Alanine aminotransferase 1 (GPT) in Sus scrofa

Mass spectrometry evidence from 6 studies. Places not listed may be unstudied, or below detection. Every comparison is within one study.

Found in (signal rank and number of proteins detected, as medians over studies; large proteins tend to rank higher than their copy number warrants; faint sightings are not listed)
• left ventricle | no. 350 of 5000 (1 study)
• right ventricle | no. 390 of 5000 (1 study)
• right atrium | no. 430 of 5200 (1 study)
• left atrium | no. 480 of 5200 (1 study)
• heart left ventricle | no. 540 of 2400 (2 studies, 500 to 590)
• sperm | no. 900 of 1700 (1 study)
• sperm | no. 940 of 1800 (1 study)
• stomach pylorus | no. 1900 of 3000 (1 study)
• jejunum | no. 2200 of 3500 (1 study)